## Putative phage transcriptional regulator (SAUSA300_1968) in Staphylococcus aureus [A0A0H2XIZ5]

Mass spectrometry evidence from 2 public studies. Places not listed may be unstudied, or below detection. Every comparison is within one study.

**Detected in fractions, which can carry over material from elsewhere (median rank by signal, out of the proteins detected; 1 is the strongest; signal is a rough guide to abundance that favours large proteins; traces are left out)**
* cultured cells, culture medium  #310 of 1400 (1 study)

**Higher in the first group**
* Staphylococcus aureus USA300 Lac (JE2) cells | 6 µM L15 (5 h) vs DMSO | 7.9x (n=4)

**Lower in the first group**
* secreted proteins from Staphylococcus aureus USA300 LAC cultures grown in TSB | 16 h vs 3 h of growth | 11x (n=4)